## Nonadecanedioic acid

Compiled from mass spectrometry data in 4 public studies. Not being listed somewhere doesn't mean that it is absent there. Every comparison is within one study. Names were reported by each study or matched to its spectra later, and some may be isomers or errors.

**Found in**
blood serum (Mus musculus)  2 studies
blood plasma (Mus musculus)  1 study
blood plasma (Mus musculus with Plasmodium chabaudi)  1 study
blood plasma (Rattus norvegicus)  1 study

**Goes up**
offspring high-fat diet vs control diet, mothers on control diet [serum of adult male C57BL/6J mice]: 3.7-fold (n=7)